## rpl7a 60S ribosomal protein L7a, Danio rerio

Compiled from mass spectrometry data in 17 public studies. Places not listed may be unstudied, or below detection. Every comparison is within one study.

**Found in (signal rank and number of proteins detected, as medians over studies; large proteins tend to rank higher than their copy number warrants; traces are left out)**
PAC2 cells: #58 of 6400 (1 study)
endothelial cells: #58 of 2000 (1 study)
larva: #96 of 3700 (2 studies, 45 to 150)
larval trunk: #150 of 5700 (1 study)
embryo: #130 of 1500 (3 studies, 53 to 420)
liver: #190 of 3000 (2 studies, 67 to 320)
atrium: #430 of 5300 (1 study)
ventricle: #420 of 5000 (1 study)
sperm: #660 of 4700 (1 study)
eye: #530 of 2700 (1 study)
heart: #360 of 1200 (1 study)
testis: #440 of 1100 (1 study)
medulla oblongata: #380 of 580 (1 study)
gastrointestinal tract: #740 of 1700 (1 study)

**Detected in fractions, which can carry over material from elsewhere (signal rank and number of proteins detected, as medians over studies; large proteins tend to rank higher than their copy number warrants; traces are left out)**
lens, cortex: #320 of 1600 (1 study)

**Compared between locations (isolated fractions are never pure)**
lens nucleus vs lens cortex — lens of adult wild-type AB zebrafish — 2.2-fold lower (n=3)